# CSTA – Cystatin A in Equus caballus

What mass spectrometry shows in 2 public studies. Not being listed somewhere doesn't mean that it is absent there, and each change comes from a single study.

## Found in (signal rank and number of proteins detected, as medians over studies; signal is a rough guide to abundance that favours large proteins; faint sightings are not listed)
  left ventricle: no. 1600 of 2700 (1 study)
  deep digital flexor tendon: no. 2300 of 3900 (1 study)
  superficial digital flexor tendon: no. 2700 of 4600 (1 study)
  common digital extensor tendon: no. 2500 of 3800 (1 study)

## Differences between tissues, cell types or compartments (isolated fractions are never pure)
  superficial digital flexor tendon vs common digital extensor tendon [Equus caballus]: 1.6x lower (n=19)